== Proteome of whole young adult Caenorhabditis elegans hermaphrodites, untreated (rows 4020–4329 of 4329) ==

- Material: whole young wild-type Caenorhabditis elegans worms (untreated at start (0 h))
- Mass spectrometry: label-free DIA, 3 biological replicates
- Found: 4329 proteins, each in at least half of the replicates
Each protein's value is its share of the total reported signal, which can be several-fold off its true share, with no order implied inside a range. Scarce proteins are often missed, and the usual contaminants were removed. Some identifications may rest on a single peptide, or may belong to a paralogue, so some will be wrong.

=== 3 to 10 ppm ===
gene	accession	description
aagr-1	Q19004	P-type domain-containing protein
aakb-1	Q9XUY2	5'-AMP-activated protein kinase subunit beta-1
acl-4	Q9N5S8	Phospholipid/glycerol acyltransferase domain-containing protein
afd-1	M1ZJY5	PDZ domain-containing protein
afmd-2	O62460	Alpha/beta hydrolase fold-3 domain-containing protein
agns-1	Q18986	BTB domain-containing protein
aipr-1	Q18888	AIP/AIPL N-terminal FKBP-type PPIase domain-containing protein
algn-9	P54002	Alpha-1,2-mannosyltransferase algn-9
arf-6	Q9U2S4	ADP-ribosylation factor 6
ari-1.1	O01965	E3 ubiquitin-protein ligase ari-1.1
asps-1	Q17425	TUG ubiquitin-like domain-containing protein
ate-1	P90914	Arginyl-tRNA--protein transferase 1
B0041.8	Q95R19	Plus3 domain-containing protein
B0261.7	O01442	Zf-tcix domain-containing protein
B0393.3	Q17492	F-box domain-containing protein
B0393.9	A7LPF5	Insulin/EGF-Receptor L Domain protein
B0507.2	Q22885	BRO1 domain-containing protein BROX homolog
bam-2	G5ECL4	Neurexin-related protein bam-2
bcs-1	Q20755	Mitochondrial chaperone BCS1
brd-1	Q21209	BRCA1-associated RING domain protein 1
btbd-10	Q21747	BTB domain-containing protein
C03F11.3	Q11124	Uncharacterized protein C03F11.3
C04E12.4	O76677	PAW domain-containing protein
C04G6.4	Q17636	Protein TIC
C08A9.10	Q27GT6	DUF19 domain-containing protein
C08F11.12	Q9U3R0	UPF0375 protein C08F11.12
C08F8.2	Q17828	ATP-dependent RNA helicase SUV3 homolog, mitochondrial
C14B9.8	P34335	Probable phosphorylase b kinase regulatory subunit alpha
C18H9.6	Q09238	Uncharacterized protein C18H9.6
C25E10.10	Q18159	TIL domain-containing protein
C39E9.12	Q18546	SAP domain-containing protein
C44B7.11	Q18600	Putative endoplasmic reticulum metallopeptidase 1-B
C45G9.2	Q09504	Uncharacterized tRNA-dihydrouridine synthase-like protein C45G9.2
C46F11.4	Q93382	RNA helicase
C46H11.2	Q9GYJ1	Flavin-containing monooxygenase
C47E8.4	Q18691	Protein FAM50 homolog
C50F4.4	Q18741	COMM domain-containing protein
C53B7.2	Q18805	TIL domain-containing protein
cec-4	Q19972	Chromo domain-containing protein cec-4
CELE_D2030.11	Q8MQ89	Centromere/kinetochore protein zw10 homolog
CELE_DY3.8	G5EGC1	SWEET sugar transporter
CELE_F09F7.6	Q19276	Ferritin
CELE_F13G3.6	Q19421	Glycosyltransferase 2-like domain-containing protein
CELE_F17B5.8	A5Z2U7	Fuz_longin_1 domain-containing protein
CELE_F17H10.1	G5ECN2	GPI inositol-deacylase
CELE_F20G2.1	Q93544	DeHydrogenases, Short chain
CELE_F23F1.6	O17069	Cationic amino acid transporter C-terminal domain-containing protein
CELE_F25E2.3	Q19781	Acyl-CoA thioesterase II
CELE_F26D10.13	Q564W9	CaMKII_AD domain-containing protein
CELE_F30A10.13	Q2XMZ1	Saposin B-type domain-containing protein
CELE_F30A10.14	A5Z2U9	Saposin B-type domain-containing protein
CELE_F33A8.4	O62214	CTCHY-type domain-containing protein
CELE_F35F10.1	Q9GYT3	PAW domain-containing protein
CELE_F40F4.7	Q20220	N-terminal methionine N(alpha)-acetyltransferase NatE
CELE_F43H9.4	Q95ZT6	Glycine N-acyltransferase-like protein
CELE_F47B7.2	H2KZY5	Sulfhydryl oxidase
CELE_F47G3.4	G4S7A1	TIL domain-containing protein
CELE_F52H2.5	O17396	Peptidase_M10 domain-containing protein
CELE_F53E10.1	P91321	MOSC domain-containing protein
CELE_F54D10.5	Q9TZ88	Uncharacterized protein
CELE_F55G1.15	Q20854	Otopetrin-2
CELE_F56C9.3	Q20864	Cation efflux protein cytoplasmic domain-containing protein
CELE_K09C4.5	Q21381	Major facilitator superfamily (MFS) profile domain-containing protein
CELE_M04B2.4	Q21504	FAD-dependent oxidoreductase domain-containing protein 1
CELE_R06B9.5	Q9U397	Phosphoinositide phospholipase C
CELE_R07B7.8	Q21799	Lipase_GDSL domain-containing protein
CELE_R07B7.9	A5JYU3	Lipase_GDSL domain-containing protein
CELE_T15B12.1	G4SJU0	Calponin-homology (CH) domain-containing protein
CELE_T15B7.1	Q5ZR75	Fibrinogen C-terminal domain-containing protein
CELE_T16G1.6	Q9XUP2	CHK kinase-like domain-containing protein
CELE_T20B3.1	Q9XUN8	Choline/carnitine acyltransferase domain-containing protein
CELE_T24B8.4	E3W732	Flocculation protein FLO11-like
CELE_W09G3.7	G5EEZ1	Williams-Beuren syndrome chromosomal region 16 protein
CELE_Y38A10A.7	Q95X11	N-alpha-acetyltransferase 40
CELE_Y38C1AA.1	H2KZW7	Phospholipid/glycerol acyltransferase domain-containing protein
CELE_Y39E4B.5	Q9U2K5	Major facilitator superfamily (MFS) profile domain-containing protein
CELE_Y43F4B.10	Q8MPP5	Nucleus
CELE_Y49E10.18	Q9XTU3	Fungal lipase-type domain-containing protein
CELE_Y49E10.4	Q9XTU8	protein disulfide-isomerase
CELE_Y53G8B.2	Q9N4S3	Acyltransferase
CELE_Y54G11A.1	Q9XVZ7	PKD_channel domain-containing protein
CELE_Y56A3A.22	Q9U237	DUF1279 domain-containing protein
CELE_Y57A10A.27	Q9U210	Armadillo repeat-containing protein 4
CELE_Y60A3A.21	D3NQB2	Conserved secreted protein
CELE_Y69A2AR.1	H2L0R7	Brix domain-containing protein
CELE_Y6E2A.4	O45969	SUN domain-containing protein
CELE_Y71F9B.1	Q9N4G1	Transmembrane protein
CELE_Y71H2AM.3	Q2AAC0	E3 ubiquitin-protein ligase E3D
CELE_Y71H2AM.6	Q9BL36	DNA/pantothenate metabolism flavoprotein C-terminal domain-containing protein
CELE_Y9C12A.1	Q9N4P4	Tumor protein p53-inducible protein 11
cest-2.1	G5EDJ7	Carboxylesterase type B domain-containing protein
chin-1	Q965N4	Chimerin 2
cka-2	Q22942	Choline kinase A2
clec-218	Q4W528	C-type lectin domain-containing protein
clec-266	H2KZ06	C-type lectin domain-containing protein
coa-6	A5JYU1	Cytochrome c oxidase assembly factor 6 homolog
cogc-6	Q21270	Conserved oligomeric Golgi complex subunit 6
cyb-1	Q10653	G2/mitotic-specific cyclin-B1
cyb-3	Q10654	G2/mitotic-specific cyclin-B3
cyk-1	H2KYI3	WAPL domain-containing protein
cyp-35b1	O44650	CYtochrome P450 family
ddx-10	A0A061ACL9	ATP-dependent rRNA helicase SPB4-like C-terminal extension domain-containing protein
dhs-2	O01758	17-beta-hydroxysteroid dehydrogenase type 6
dhs-4	O18030	Short-chain dehydrogenase/reductase 3
dlc-2	Q21557	Probable dynein light chain 2, cytoplasmic
dnbp-1	G5ECK4	SH3 domain-containing GRB2-like protein
dnj-28	Q9N3E0	J domain-containing protein
dom-3	Q10660	Decapping nuclease dom-3
dph-7	G5EBG2	methylated diphthine methylhydrolase
dpy-28	Q9U2M1	Condensin complex subunit 1
drd-5	Q20840	Dietary restriction down regulated
drh-1	G5EDI8	Dicer-related helicase
eat-17	S6F527	Rab GTPase-activating protein eat-17
ech-1.1	O17612	Trifunctional enzyme subunit alpha, mitochondrial
egal-1	Q17902	Egalitarian protein homolog
ego-2	G5EBN5	BRO1 domain-containing protein
endu-1	Q21109	Endoribonuclease endu-1
ergo-1	O61931	Piwi-like protein ergo-1
evl-14	G5EC05	Cnd1 domain-containing protein
evl-18	Q7JMR0	Cell division control protein 45 homolog
exc-13	O01454	Excretory canal abnormal exc-13
exoc-7	P91149	Exocyst complex component 7
exoc-8	Q95Q35	Exocyst component Exo84 C-terminal domain-containing protein
exos-4.2	Q9N4P9	Exoribonuclease phosphorolytic domain-containing protein
F42H10.2	P34415	Uncharacterized protein F42H10.2
far-7	Q9TZ51	Fatty Acid/Retinol binding protein
fbxa-65	O45159	F-box domain-containing protein
fitm-2	Q5CZ37	Acyl-coenzyme A diphosphatase FITM2
fli-1	P34268	Protein flightless-1 homolog
fmo-4	G5EDG8	Flavin-containing monooxygenase
fre-1	G5EGH9	NADPH-dependent diflavin oxidoreductase 1
fut-8	G5EFE7	Alpha-(1,6)-fucosyltransferase
gex-2	O44518	Cytoplasmic FMR1-interacting protein homolog
gip-2	G5EF84	Gamma-tubulin interacting protein 2
gln-1	Q95YD1	glutamine synthetase
gpaa-1	A0A131MBA2	Chitin synthase
gpcp-2	Q10003	Putative glycerophosphocholine phosphodiesterase GPCPD1 homolog 2
grld-1	H2KYB8	RRM domain-containing protein
gst-41	Q966G8	glutathione transferase
gsto-3	O17234	Glutathione-dependent dehydroascorbate reductase
hex-3	G5EDG9	beta-N-acetylhexosaminidase
hira-1	Q09589	Protein HIRA
hpo-11	G5ED17	Protein kinase domain-containing protein
hrpl-1	Q95QR5	RRM domain-containing protein
hsf-1	G5EFT5	Heat shock transcription factor hsf-1
inx-22	Q9N3R5	Innexin
ire-1	Q09499	Serine/threonine-protein kinase/endoribonuclease ire-1
itr-1	Q9Y0A1	Inositol 1,4,5-trisphosphate receptor itr-1
kcc-2	C0KDV0	K+/Cl-Cotransporter
lact-1	Q20489	Beta-lactamase-related domain-containing protein
lact-3	Q21569	Beta-lactamase-related domain-containing protein
let-526	J7SA49	ARID domain-containing protein
let-611	Q8IG67	DNA-directed RNA polymerase III subunit RPC3
lin-24	Q17410	CABIT domain-containing protein
lin-28	P92186	Protein lin-28
lin-52	Q10120	Protein lin-52
lin-61	B2D6M2	Protein lin-61
lin-9	P30630	Protein lin-9
maa-1	Q9XTZ5	ACB domain-containing protein
mat-1	Q9N593	Cell division cycle protein 27 homolog
mat-2	O18191	Anaphase-promoting complex subunit 1
mdf-2	Q9NGT3	Mitotic spindle assembly checkpoint protein MAD2A
mdt-20	Q9N5A1	Mediator of RNA polymerase II transcription subunit 20
mdt-6	Q9N337	Mediator of RNA polymerase II transcription subunit 6
mig-14	Q7YWX7	Protein wntless homolog
mlcd-1	Q20048	Malonyl-CoA decarboxylase, mitochondrial
mlst-8	E5QCF5	Target of rapamycin complex subunit lst8
mms-19	O76384	MMS19 nucleotide excision repair protein
mob-3	W6RY92	MOB kinase activator-like 3
mut-16	Q9U3S5	MUTator
nas-14	Q19269	Zinc metalloproteinase nas-14
nath-10	O01757	RNA cytidine acetyltransferase
nemp-1	Q19293	Nuclear envelope integral membrane protein
nep-1	Q18673	Neprilysin-1
nep-2	O44857	Neprilysin-2
nhx-2	Q8T5S1	Na(+)/H(+) exchanger protein 2
nxnr-1	Q9N3H9	protein-disulfide reductase
ooc-5	Q95NU5	Torsin-like protein
pad-1	Q9XW10	Protein pad-1
panl-3	P34653	PAN2-PAN3 deadenylation complex subunit PAN3
pcp-4	Q9GRV9	Prolyl Carboxy Peptidase like
pdk-1	Q9Y1J3	3-phosphoinositide-dependent protein kinase 1
perm-1	Q22090	Epimerase domain-containing protein
pgap-1	Q22561	GPI inositol-deacylase
pig-1	U4PR86	Maternal embryonic leucine zipper kinase
pigs-1	Q22496	GPI transamidase component PIG-S
pisy-1	Q9U2G1	CDP-diacylglycerol--inositol 3-phosphatidyltransferase
pld-1	G5EDU3	Phospholipase
pole-1	O62218	DNA polymerase epsilon catalytic subunit
pole-4	Q9NAC5	Transcription factor CBF/NF-Y/archaeal histone domain-containing protein
PRL-1	G5EG43	
prx-11	O62103	Peroxisomal biogenesis factor 11
R166.3	Q22004	Uncharacterized protein R166.3
rbbp-5	Q09309	Retinoblastoma-binding protein homolog 5
rbc-1	D6R8W9	RAVE complex protein Rav1 C-terminal domain-containing protein
rfc-1	Q18841	Replication factor C subunit 1
rict-1	G5EFK2	RICTOR_N domain-containing protein
rif-1.1	Q9XVR0	CID domain-containing protein
rle-1	O45962	Regulation of longevity by E3 ubiquitin-protein ligase
rme-6	Q9GYH7	Receptor-mediated endocytosis protein 6
rnh-2	Q9U6P6	Ribonuclease H2 subunit A
row-1	A5JYT9	C2H2-type domain-containing protein
rsd-2	E1B6W0	RSD-2 domain-containing protein
san-1	O02053	BUB1 N-terminal domain-containing protein
sec-3	Q20678	Exocyst complex component 1
sec-5	Q22706	Exocyst complex component 2
sec-6	Q19262	Exocyst complex component 3
sec-62	Q18093	Translocation protein SEC62
sec-8	Q9XWS2	Exocyst complex component 4
sid-2	G5EEV9	Systemic RNA interference defective protein 2
sid-3	Q10925	Tyrosine-protein kinase sid-3
skat-1	P34479	Probable amino acid transporter skat-1
skr-18	Q8WSN2	Skp1-related protein
slc-25a46	Q9U2J0	Solute carrier family 25 member 46
smg-6	Q9BL68	PIN domain-containing protein
smg-8	O62301	Nonsense-mediated mRNA decay factor SMG8
snrp-40.2	O02097	WD_REPEATS_REGION domain-containing protein
spg-20	O44735	Inheritance of peroxisomes protein 1
spp-2	Q8MPX7	Saposin B-type domain-containing protein
spp-24	O17070	Saposin B-type domain-containing protein
sut-6	O61817	FHA domain-containing protein
swsn-7	Q09441	SWI/SNF chromatin remodeling complex subunit swsn-7
T19C3.4	Q10010	Uncharacterized protein T19C3.4
taf-10	Q95ZS0	Transcription initiation factor TFIID subunit 10
taf-13	Q17957	Transcription initiation factor TFIID subunit 13
tag-296	A7DT41	
tank-1	Q9TXQ1	Poly [ADP-ribose] polymerase tankyrase
thk-1	F3Y5P8	Thymidine kinase
try-1	Q23528	Peptidase S1 domain-containing protein
ubr-4	A0A0S4XR36	UBR-type domain-containing protein
ugt-45	Q965X5	glucuronosyltransferase
ugt-50	Q22295	Putative UDP-glucuronosyltransferase ugt-50
ulp-1	Q09353	Sentrin-specific protease
ulp-2	Q23238	Ubiquitin-like protease 2
usp-50	G5EBW2	ubiquitinyl hydrolase 1
vps-18	Q23194	Vacuolar protein sorting-associated protein 18 homolog
vps-34	Q9TXI7	Phosphatidylinositol 3-kinase catalytic subunit type 3
vps-39	Q1ZXS5	Vacuolar protein sorting-associated protein 39 homolog
vps-45	H2KYN0	Vacuolar protein sorting-associated protein 45
vsra-1	Q9XVF1	Piwi domain-containing protein
W03G11.3	P49713	Putative alpha-L-fucosidase
wapl-1	H2L0H5	Wings apart-like protein homolog 1
wht-2	P90746	ABC transporter domain-containing protein
Y39A1A.21	Q9XX11	ATP synthase subunit C lysine N-methyltransferase
Y48A5A.1	Q9TYM6	Protein SHQ1 homolog
Y82E9BR.3	Q9BKS0	ATP synthase c subunit

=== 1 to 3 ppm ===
gene	accession	description
aat-3	A0A0K3AVL7	Large neutral amino acids transporter small subunit 1
aat-9	Q9NA91	Amino acid transporter
abf-2	G5EC68	Antibacterial factor-related peptide 2
abhd-12	Q965S2	Serine aminopeptidase S33 domain-containing protein
abt-4	Q9TXV8	ABC transporter domain-containing protein
ari-1.3	O01963	RBR-type E3 ubiquitin transferase
B0361.9	Q10952	Uncharacterized protein B0361.9
C39B5.6	Q9N5X5	Glutamyl-tRNA(Gln) amidotransferase subunit B, mitochondrial
C51E3.6	Q18771	Solute carrier family 23 member 2
CELE_F02H6.2	G5EFJ5	DUF4200 domain-containing protein
CELE_F09F7.5	H2KZJ0	CRIB domain-containing protein
CELE_F13D11.4	Q19391	NAD-dependent epimerase/dehydratase domain-containing protein
CELE_F26E4.2	O18686	Tnp_DDE_dom domain-containing protein
CELE_F35G12.7	Q20051	Divalent-cation tolerance protein CutA
CELE_F36F2.1	O62234	Actin-binding Rho-activating protein
CELE_F40G12.5	Q20246	T20D4.11-like domain-containing protein
CELE_F48C1.5	O01571	DET1- and DDB1-associated protein 1
CELE_H20J04.6	Q9N5M3	Transmembrane protein 222
CELE_R09E12.9	Q4R148	DUF4440 domain-containing protein
CELE_W07A12.8	G5EDC9	DapB_N domain-containing protein
CELE_Y52B11A.3	Q7Z1J7	Cytochrome-b5 reductase
CELE_Y56A3A.31	Q9U230	SOSS complex subunit A homolog
CELE_Y74C10AL.2	Q9N2X7	Transmembrane protein 50A
CELE_ZK909.6	Q7YTT9	Secreted phosphoprotein 24
cest-1.1	O01302	Carboxylic ester hydrolase
cid-1	Q09409	4Fe-4S ferredoxin-type domain-containing protein
cpna-3	Q17559	VWFA domain-containing protein
dct-6	Q09313	Protein dct-6
dnsn-1	A0A0K3AWU0	Downstream Neighbor of SoN homolog
gly-10	O45947	Putative polypeptide N-acetylgalactosaminyltransferase 10
gst-16	Q93698	glutathione transferase
gst-29	Q9NAB1	glutathione transferase
hsp-12.6	G5EE36	Heat shock protein 12.6
kle-2	P34341	Condensin-2 complex subunit kle-2
lect-2	Q21241	Leukocyte cell-derived chemotaxin-2 homolog
lmp-2	Q9GYK0	Lysosome-associated membrane glycoprotein 5
mcd-1	B7FAS0	Modifier of cell death
mei-2	O44740	Meiotic spindle formation protein 2
mtl-2	P17512	Metallothionein-2
ncx-3	G5ECW0	Calx-beta domain-containing protein
nhj-1	O45625	MRG domain-containing protein
pgrn-1	Q7JKP2	ProGRaNulin homolog
picd-1	A0A0K3AS47	Pry-1 Interacting and CABIN1 Domain containing
rme-4	G5ECW9	UDENN domain-containing protein
scc-1	Q19325	Sister chromatid cohesion protein 1
scrm-1	G3MU68	Phospholipid scramblase
ska-3	Q9BI86	Spindle and Kinetochore-Associated protein homolog
smc-5	Q18237	Structural maintenance of chromosomes protein 5
spot-1	Q10950	Putative methyltransferase spot-1
syx-2	Q20574	Putative syntaxin-2
tdpt-1	Q9XWG3	5'-tyrosyl-DNA phosphodiesterase
txbp-3	Q09506	Tax1-binding protein 3 homolog
ugt-39	H2KZP8	glucuronosyltransferase
unc-84	Q20745	Nuclear migration and anchoring protein unc-84
wsp-1	Q17795	CRIB domain-containing protein
zipt-9	Q9XVJ5	Zinc transporter ZIP9

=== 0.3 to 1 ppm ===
gene	protein_id	description
CELE_ZK418.5	Q23483	BOS complex subunit TMEM147
col-124	Q9NAR3	Nematode cuticle collagen N-terminal domain-containing protein
cup-4	P34271	Acetylcholine receptor-like protein cup-4
ect-2	Q22590	Protein ECT2
gpr-2/gpr-1	Q03569	G-protein regulator 2
lpr-3	G5EEA2	LiPocalin-Related protein
swm-1	Q18158	Serine protease inhibitor swm-1
vhp-1	Q10038	Tyrosine-protein phosphatase vhp-1